**MMD – Monocyte to macrophage differentiation factor in Homo sapiens**

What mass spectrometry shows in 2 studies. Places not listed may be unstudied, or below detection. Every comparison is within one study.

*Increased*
* CTCF degradation by IAA (48 h) vs untreated — human SEM B-cell acute lymphoblastic leukemia cells carrying an auxin-inducible degron on CTCF — 1.9-fold (n=3)
* rosiglitazone vs DMSO (4 days) — in vitro differentiated human SGBS adipocytes — 2.8-fold (n=4)
* 10 µM TBBPS vs DMSO (4 days) — in vitro differentiated human SGBS adipocytes — 2.1-fold (n=4)
* 10 µM TCBPS vs DMSO (4 days) — in vitro differentiated human SGBS adipocytes — 1.9-fold (n=4)
* rosiglitazone vs DMSO (8 days) — in vitro differentiated human SGBS adipocytes — 6.3-fold (n=3); this study has 2 more such comparisons